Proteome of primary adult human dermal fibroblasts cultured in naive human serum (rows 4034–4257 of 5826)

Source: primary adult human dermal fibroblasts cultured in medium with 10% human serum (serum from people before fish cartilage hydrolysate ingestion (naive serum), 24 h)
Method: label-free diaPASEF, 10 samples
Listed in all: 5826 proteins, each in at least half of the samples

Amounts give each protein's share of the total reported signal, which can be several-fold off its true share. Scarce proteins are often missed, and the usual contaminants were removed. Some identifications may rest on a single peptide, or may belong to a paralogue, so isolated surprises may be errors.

GNPAT – Dihydroxyacetone phosphate acyltransferase [O15228] [19 ppm]
FLCN – Folliculin [Q8NFG4] [19 ppm]
LRRC41 – Leucine-rich repeat-containing protein 41 [Q15345] [19 ppm]
APOBEC3B – DNA dC->dU-editing enzyme APOBEC-3B [Q9UH17] [19 ppm]
PON1 – Serum paraoxonase/arylesterase 1 [P27169] [19 ppm]
ABCB10 – ATP-binding cassette sub-family B member 10, mitochondrial [Q9NRK6] [19 ppm]
ASAP1 – Arf-GAP with SH3 domain, ANK repeat and PH domain-containing protein 1 [Q9ULH1] [19 ppm]
AFTPH – Aftiphilin [Q6ULP2] [19 ppm]
MED16 – Mediator of RNA polymerase II transcription subunit 16 [Q9Y2X0] [19 ppm]
POTEI – POTE ankyrin domain family member I [P0CG38] [19 ppm]
CMAS – N-acylneuraminate cytidylyltransferase [Q8NFW8] [19 ppm]
RAB31 – Ras-related protein Rab-31 [Q13636] [19 ppm]
AVL9 – Late secretory pathway protein AVL9 homolog [Q8NBF6] [19 ppm]
ERCC1 – DNA excision repair protein ERCC-1 [P07992] [19 ppm]
PPOX – Protoporphyrinogen oxidase [P50336] [19 ppm]
ARF6 – ADP-ribosylation factor 6 [P62330] [19 ppm]
CHD8 – Chromodomain-helicase-DNA-binding protein 8 [Q9HCK8] [19 ppm]
CDH13 – Cadherin-13 [P55290] [19 ppm]
CARHSP1 – Calcium-regulated heat-stable protein 1 [Q9Y2V2] [19 ppm]
CAMK1 – Calcium/calmodulin-dependent protein kinase type 1 [Q14012] [19 ppm]
NFX1 – Transcriptional repressor NF-X1 [Q12986] [19 ppm]
RPS19BP1 – Active regulator of SIRT1 [Q86WX3] [19 ppm]
LYPLA1 – Acyl-protein thioesterase 1 [O75608] [19 ppm]
CLSTN1 – Calsyntenin-1 [O94985] [19 ppm]
SH3RF1 – E3 ubiquitin-protein ligase SH3RF1 [Q7Z6J0] [19 ppm]
IDH3G – Isocitrate dehydrogenase [NAD] subunit gamma, mitochondrial [P51553] [19 ppm]
RPF2 – Ribosome production factor 2 homolog [Q9H7B2] [19 ppm]
TBCEL – Tubulin-specific chaperone cofactor E-like protein [Q5QJ74] [19 ppm]
TRMT6 – tRNA (adenine(58)-N(1))-methyltransferase non-catalytic subunit TRM6 [Q9UJA5] [19 ppm]
COPS7B – COP9 signalosome complex subunit 7b [Q9H9Q2] [19 ppm]
PLCB1 – 1-phosphatidylinositol 4,5-bisphosphate phosphodiesterase beta-1 [Q9NQ66] [19 ppm]
ITGA7 – Integrin alpha-7 [Q13683] [19 ppm]
TST – Thiosulfate sulfurtransferase [Q16762] [19 ppm]
USP33 – Ubiquitin carboxyl-terminal hydrolase 33 [Q8TEY7] [19 ppm]
ARHGEF10 – Rho guanine nucleotide exchange factor 10 [O15013] [19 ppm]
FAM20B – Glycosaminoglycan xylosylkinase [O75063] [19 ppm]
SLC30A7 – Zinc transporter 7 [Q8NEW0] [19 ppm]
DNAJB14 – DnaJ homolog subfamily B member 14 [Q8TBM8] [19 ppm]
LGALS8 – Galectin-8 [O00214] [19 ppm]
SCFD2 – Sec1 family domain-containing protein 2 [Q8WU76] [19 ppm]
CREBBP – CREB-binding protein [Q92793] [19 ppm]
RBM15 – RNA-binding protein 15 [Q96T37] [19 ppm]
NADK2 – NAD kinase 2, mitochondrial [Q4G0N4] [18 ppm]
B3GAT3 – Galactosylgalactosylxylosylprotein 3-beta-glucuronosyltransferase 3 [O94766] [18 ppm]
ABCD1 – ATP-binding cassette sub-family D member 1 [P33897] [18 ppm]
ATL2 – Atlastin-2 [Q8NHH9] [18 ppm]
HIBCH – 3-hydroxyisobutyryl-CoA hydrolase, mitochondrial [Q6NVY1] [18 ppm]
CUX1 – Homeobox protein cut-like 1 [P39880] [18 ppm]
HTATIP2 – Protein HTATIP2 [Q9BUP3] [18 ppm]
EXD2 – Exonuclease 3'-5' domain-containing protein 2 [Q9NVH0] [18 ppm]
PPP1R10 – Serine/threonine-protein phosphatase 1 regulatory subunit 10 [Q96QC0] [18 ppm]
STAU2 – Double-stranded RNA-binding protein Staufen homolog 2 [Q9NUL3] [18 ppm]
RNF181 – E3 ubiquitin-protein ligase RNF181 [Q9P0P0] [18 ppm]
RAPGEF6 – Rap guanine nucleotide exchange factor 6 [Q8TEU7] [18 ppm]
TTC17 – Tetratricopeptide repeat protein 17 [Q96AE7] [18 ppm]
TIMM17B – Mitochondrial import inner membrane translocase subunit Tim17-B [O60830] [18 ppm]
SMOC1 – SPARC-related modular calcium-binding protein 1 [Q9H4F8] [18 ppm]
DCAF7 – DDB1- and CUL4-associated factor 7 [P61962] [18 ppm]
PITPNC1 – Cytoplasmic phosphatidylinositol transfer protein 1 [Q9UKF7] [18 ppm]
TRUB1 – Pseudouridylate synthase TRUB1 [Q8WWH5] [18 ppm]
NUDT15 – Nucleotide triphosphate diphosphatase NUDT15 [Q9NV35] [18 ppm]
PRKAB2 – 5'-AMP-activated protein kinase subunit beta-2 [O43741] [18 ppm]
COMMD3 – COMM domain-containing protein 3 [Q9UBI1] [18 ppm, detected in 7 of 10]
SMG7 – Nonsense-mediated mRNA decay factor SMG7 [Q92540] [18 ppm]
ANKRD52 – Serine/threonine-protein phosphatase 6 regulatory ankyrin repeat subunit C [Q8NB46] [18 ppm]
FNBP1 – Formin-binding protein 1 [Q96RU3] [18 ppm]
IPO8 – Importin-8 [O15397] [18 ppm]
DPY19L1 – Protein C-mannosyl-transferase DPY19L1 [Q2PZI1] [18 ppm]
MBNL2/MBNL1 – Muscleblind-like protein 2 [Q5VZF2] [18 ppm]
TFE3 – Transcription factor E3 [P19532] [18 ppm]
H1-1 – Histone H1.1 [Q02539] [18 ppm, detected in 9 of 10]
BRD4 – Bromodomain-containing protein 4 [O60885] [18 ppm]
PPIG – Peptidyl-prolyl cis-trans isomerase G [Q13427] [18 ppm]
FLRT2 – Leucine-rich repeat transmembrane protein FLRT2 [O43155] [18 ppm]
ANKZF1 – tRNA endonuclease ANKZF1 [Q9H8Y5] [18 ppm]
SUPV3L1 – ATP-dependent RNA helicase SUPV3L1, mitochondrial [Q8IYB8] [18 ppm]
STK26 – Serine/threonine-protein kinase 26 [Q9P289] [18 ppm, detected in 9 of 10]
IGFBP5 – Insulin-like growth factor-binding protein 5 [P24593] [18 ppm]
CDH1 – Cadherin-1 [P12830] [18 ppm]
PARG – Poly(ADP-ribose) glycohydrolase [Q86W56] [18 ppm]
POLD3 – DNA polymerase delta subunit 3 [Q15054] [18 ppm, detected in 9 of 10]
CTR9 – RNA polymerase-associated protein CTR9 homolog [Q6PD62] [18 ppm]
PCDH9 – Protocadherin-9 [Q9HC56] [18 ppm]
F8A1 – 40-kDa huntingtin-associated protein [P23610] [18 ppm]
MKRN1 – E3 ubiquitin-protein ligase makorin-1 [Q9UHC7] [18 ppm]
MVD – Diphosphomevalonate decarboxylase [P53602] [18 ppm]
YIPF3 – Protein YIPF3 [Q9GZM5] [18 ppm]
TRAF2 – TNF receptor-associated factor 2 [Q12933] [18 ppm]
CYBC1 – Cytochrome b-245 chaperone 1 [Q9BQA9] [18 ppm]
PPP6R2 – Serine/threonine-protein phosphatase 6 regulatory subunit 2 [O75170] [18 ppm]
ZEB2 – Zinc finger E-box-binding homeobox 2 [O60315] [18 ppm]
SPARC – SPARC [P09486] [18 ppm]
MOB2 – MOB kinase activator 2 [Q70IA6] [18 ppm]
ARIH2 – E3 ubiquitin-protein ligase ARIH2 [O95376] [18 ppm]
GRAMD2B – GRAM domain-containing protein 2B [Q96HH9] [18 ppm]
RBM4B – RNA-binding protein 4B [Q9BQ04] [18 ppm]
SPDL1 – Protein Spindly [Q96EA4] [18 ppm]
ASB6 – Ankyrin repeat and SOCS box protein 6 [Q9NWX5] [18 ppm]
GPSM1 – G-protein-signaling modulator 1 [Q86YR5] [18 ppm]
CCDC92 – Coiled-coil domain-containing protein 92 [Q53HC0] [18 ppm]
MCM3AP – Germinal-center associated nuclear protein [O60318] [18 ppm]
PBLD – Phenazine biosynthesis-like domain-containing protein [P30039] [18 ppm]
WDR4 – tRNA (guanine-N(7)-)-methyltransferase non-catalytic subunit WDR4 [P57081] [18 ppm]
LRBA – Lipopolysaccharide-responsive and beige-like anchor protein [P50851] [18 ppm]
SUN1 – SUN domain-containing protein 1 [O94901] [18 ppm]
TPX2 – Targeting protein for Xklp2 [Q9ULW0] [18 ppm]
NIPSNAP3A – Protein NipSnap homolog 3A [Q9UFN0] [18 ppm]
MRPS14 – Small ribosomal subunit protein uS14m [O60783] [18 ppm]
ERAL1 – GTPase Era, mitochondrial [O75616] [18 ppm]
RNF25 – E3 ubiquitin-protein ligase RNF25 [Q96BH1] [18 ppm]
LYZ – Lysozyme C [P61626] [18 ppm]
ABI3BP – Target of Nesh-SH3 [Q7Z7G0] [18 ppm]
EML3 – Echinoderm microtubule-associated protein-like 3 [Q32P44] [18 ppm]
WDR7 – WD repeat-containing protein 7 [Q9Y4E6] [18 ppm, detected in 9 of 10]
FAR1 – Fatty acyl-CoA reductase 1 [Q8WVX9] [18 ppm]
HERPUD1 – Homocysteine-responsive endoplasmic reticulum-resident ubiquitin-like domain member 1 protein [Q15011] [18 ppm]
NSMCE3 – Non-structural maintenance of chromosomes element 3 homolog [Q96MG7] [18 ppm]
MED22 – Mediator of RNA polymerase II transcription subunit 22 [Q15528] [18 ppm]
GTPBP1 – GTP-binding protein 1 [O00178] [18 ppm]
HELLS – Lymphoid-specific helicase [Q9NRZ9] [18 ppm]
SIAE – Sialate O-acetylesterase [Q9HAT2] [18 ppm]
ELP3 – Elongator complex protein 3 [Q9H9T3] [18 ppm]
PVR – Poliovirus receptor [P15151] [18 ppm]
TACC3 – Transforming acidic coiled-coil-containing protein 3 [Q9Y6A5] [18 ppm]
ISCU – Iron-sulfur cluster assembly enzyme ISCU [Q9H1K1] [18 ppm]
UBQLN4 – Ubiquilin-4 [Q9NRR5] [18 ppm]
GMEB2 – Glucocorticoid modulatory element-binding protein 2 [Q9UKD1] [18 ppm]
CERCAM – Inactive glycosyltransferase 25 family member 3 [Q5T4B2] [18 ppm]
PHLDA3 – Pleckstrin homology-like domain family A member 3 [Q9Y5J5] [18 ppm]
TXNDC17 – Thioredoxin domain-containing protein 17 [Q9BRA2] [18 ppm]
SLMAP – Sarcolemmal membrane-associated protein [Q14BN4] [18 ppm]
TTC27 – Tetratricopeptide repeat protein 27 [Q6P3X3] [18 ppm]
ADGRL2 – Adhesion G protein-coupled receptor L2 [O95490] [18 ppm]
RGN – Regucalcin [Q15493] [18 ppm]
FMNL3 – Formin-like protein 3 [Q8IVF7] [18 ppm]
IRF9 – Interferon regulatory factor 9 [Q00978] [18 ppm]
FBH1 – F-box DNA helicase 1 [Q8NFZ0] [18 ppm, detected in 9 of 10]
NLRP10 – NACHT, LRR and PYD domains-containing protein 10 [Q86W26] [18 ppm]
GCFC2 – Intron Large complex component GCFC2 [P16383] [18 ppm]
HACL1 – 2-hydroxyacyl-CoA lyase 1 [Q9UJ83] [18 ppm]
DNAJC30 – DnaJ homolog subfamily C member 30, mitochondrial [Q96LL9] [18 ppm]
FOCAD – Focadhesin [Q5VW36] [18 ppm]
SNUPN – Snurportin-1 [O95149] [18 ppm]
KCT2 – Keratinocyte-associated transmembrane protein 2 [Q8NC54] [18 ppm]
ALDH1A1 – Aldehyde dehydrogenase 1A1 [P00352] [18 ppm]
YIPF1 – Protein YIPF1 [Q9Y548] [17 ppm]
GPR107 – Protein GPR107 [Q5VW38] [17 ppm]
SPATS2 – Spermatogenesis-associated serine-rich protein 2 [Q86XZ4] [17 ppm]
UBR2 – E3 ubiquitin-protein ligase UBR2 [Q8IWV8] [17 ppm, detected in 9 of 10]
SRFBP1 – Serum response factor-binding protein 1 [Q8NEF9] [17 ppm]
RTL8A – Retrotransposon Gag-like protein 8A [Q9BWD3] [17 ppm]
ST3GAL1 – CMP-N-acetylneuraminate-beta-galactosamide-alpha-2,3-sialyltransferase 1 [Q11201] [17 ppm, detected in 8 of 10]
HMBS – Porphobilinogen deaminase [P08397] [17 ppm]
MFN1 – Mitofusin-1 [Q8IWA4] [17 ppm]
GPD1L – Glycerol-3-phosphate dehydrogenase 1-like protein [Q8N335] [17 ppm]
NSRP1 – Nuclear speckle splicing regulatory protein 1 [Q9H0G5] [17 ppm]
RNGTT – mRNA-capping enzyme [O60942] [17 ppm]
UCKL1 – Uridine-cytidine kinase-like 1 [Q9NWZ5] [17 ppm]
MAP7D3 – MAP7 domain-containing protein 3 [Q8IWC1] [17 ppm]
ATP13A3 – Polyamine-transporting ATPase 13A3 [Q9H7F0] [17 ppm]
LPCAT3 – Lysophospholipid acyltransferase 5 [Q6P1A2] [17 ppm]
MKLN1 – Muskelin [Q9UL63] [17 ppm]
BMS1 – Ribosome biogenesis protein BMS1 homolog [Q14692] [17 ppm]
CLCN3 – H(+)/Cl(-) exchange transporter 3 [P51790] [17 ppm]
GALNT4 – Polypeptide N-acetylgalactosaminyltransferase 4 [Q8N4A0] [17 ppm, detected in 8 of 10]
NADK – NAD kinase [O95544] [17 ppm]
INTS4 – Integrator complex subunit 4 [Q96HW7] [17 ppm]
EEFSEC – Selenocysteine-specific elongation factor [P57772] [17 ppm]
GALT – Galactose-1-phosphate uridylyltransferase [P07902] [17 ppm]
CHRAC1 – Chromatin accessibility complex protein 1 [Q9NRG0] [17 ppm]
NF2 – Merlin [P35240] [17 ppm]
PPWD1 – Peptidylprolyl isomerase domain and WD repeat-containing protein 1 [Q96BP3] [17 ppm]
RAB27A – Ras-related protein Rab-27A [P51159] [17 ppm]
TMEM209 – Transmembrane protein 209 [Q96SK2] [17 ppm]
SMARCAL1 – SWI/SNF-related matrix-associated actin-dependent regulator of chromatin subfamily A-like protein 1 [Q9NZC9] [17 ppm]
CERT1 – Ceramide transfer protein [Q9Y5P4] [17 ppm]
ZMYM4 – Zinc finger MYM-type protein 4 [Q5VZL5] [17 ppm]
HIF1AN – Hypoxia-inducible factor 1-alpha inhibitor [Q9NWT6] [17 ppm]
MRPS21 – Small ribosomal subunit protein bS21m [P82921] [17 ppm]
CDK9 – Cyclin-dependent kinase 9 [P50750] [17 ppm]
MTSS2 – Protein MTSS 2 [Q765P7] [17 ppm]
FAM234A – Protein FAM234A [Q9H0X4] [17 ppm]
CYP1B1 – Cytochrome P450 1B1 [Q16678] [17 ppm]
DDX54 – ATP-dependent RNA helicase DDX54 [Q8TDD1] [17 ppm]
DHRS4 – Dehydrogenase/reductase SDR family member 4 [Q9BTZ2] [17 ppm]
GUK1 – Guanylate kinase [Q16774] [17 ppm]
TRAPPC2L – Trafficking protein particle complex subunit 2-like protein [Q9UL33] [17 ppm]
TOMM6 – Mitochondrial import receptor subunit TOM6 homolog [Q96B49] [17 ppm, detected in 8 of 10]
PRKAG1 – 5'-AMP-activated protein kinase subunit gamma-1 [P54619] [17 ppm]
LUM – Lumican [P51884] [17 ppm]
GPN3 – GPN-loop GTPase 3 [Q9UHW5] [17 ppm]
TYW3 – tRNA wybutosine-synthesizing protein 3 homolog [Q6IPR3] [17 ppm]
KIFC1 – Kinesin-like protein KIFC1 [Q9BW19] [17 ppm]
URB1 – Nucleolar pre-ribosomal-associated protein 1 [O60287] [17 ppm]
ARL10 – ADP-ribosylation factor-like protein 10 [Q8N8L6] [17 ppm, detected in 7 of 10]
GPX7 – Glutathione peroxidase 7 [Q96SL4] [17 ppm]
USP48 – Ubiquitin carboxyl-terminal hydrolase 48 [Q86UV5] [17 ppm]
RAB3A – Ras-related protein Rab-3A [P20336] [17 ppm]
BAIAP2L1 – BAR/IMD domain-containing adapter protein 2-like 1 [Q9UHR4] [17 ppm]
LDAF1 – Lipid droplet assembly factor 1 [Q96B96] [17 ppm]
MALSU1 – Mitochondrial assembly of ribosomal large subunit protein 1 [Q96EH3] [17 ppm]
OSBPL2 – Oxysterol-binding protein-related protein 2 [Q9H1P3] [17 ppm]
SIN3B – Paired amphipathic helix protein Sin3b [O75182] [17 ppm]
COMMD5 – COMM domain-containing protein 5 [Q9GZQ3] [17 ppm, detected in 9 of 10]
FAIM – Fas apoptotic inhibitory molecule 1 [Q9NVQ4] [17 ppm]
EBP – 3-beta-hydroxysteroid-Delta(8),Delta(7)-isomerase [Q15125] [17 ppm]
RNF115 – E3 ubiquitin-protein ligase RNF115 [Q9Y4L5] [17 ppm]
C9orf78 – Splicing factor C9orf78 [Q9NZ63] [17 ppm]
ALKBH4 – Alpha-ketoglutarate-dependent dioxygenase alkB homolog 4 [Q9NXW9] [17 ppm]
TSEN54 – tRNA-splicing endonuclease subunit Sen54 [Q7Z6J9] [17 ppm, detected in 8 of 10]
FBLIM1 – Filamin-binding LIM protein 1 [Q8WUP2] [17 ppm]
NID2 – Nidogen-2 [Q14112] [17 ppm]
RRP7A – Ribosomal RNA-processing protein 7 homolog A [Q9Y3A4] [17 ppm]
MMTAG2 – Multiple myeloma tumor-associated protein 2 [Q9BU76] [17 ppm]
RAB24 – Ras-related protein Rab-24 [Q969Q5] [17 ppm]
ATXN1 – Ataxin-1 [P54253] [17 ppm]
GOLGA1 – Golgin subfamily A member 1 [Q92805] [17 ppm]
MPI – Mannose-6-phosphate isomerase [P34949] [17 ppm]
FBXL18 – F-box/LRR-repeat protein 18 [Q96ME1] [17 ppm]
TXLNG – Gamma-taxilin [Q9NUQ3] [17 ppm]
HDAC10 – Polyamine deacetylase HDAC10 [Q969S8] [17 ppm, detected in 9 of 10]
QPCTL – Glutaminyl-peptide cyclotransferase-like protein [Q9NXS2] [17 ppm, detected in 8 of 10]
TFB2M – Dimethyladenosine transferase 2, mitochondrial [Q9H5Q4] [17 ppm]
AASDHPPT – L-aminoadipate-semialdehyde dehydrogenase-phosphopantetheinyl transferase [Q9NRN7] [17 ppm]